**C34F6.10, Fibronectin type-III domain-containing protein in Caenorhabditis elegans**

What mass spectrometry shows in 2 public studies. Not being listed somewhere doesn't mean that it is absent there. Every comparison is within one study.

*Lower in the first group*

  UV-B (60 mJ/cm2, 6 h) vs mock treatment [whole L1 larvae of Caenorhabditis elegans lin-52(n771) mutants]: 16-fold (n=5)

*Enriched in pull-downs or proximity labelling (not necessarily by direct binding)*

  UV-crosslinked vs non-crosslinked oligo(dT) capture, wild type [oligo(dT) pull-downs from young adult wild-type Caenorhabditis elegans worms]: 6.1-fold (n=2)
  UV-crosslinked vs non-crosslinked oligo(dT) capture, vhl-1(ok161) mutant [oligo(dT) pull-downs from young adult vhl-1(ok161) mutant Caenorhabditis elegans worms]: 10-fold (n=2)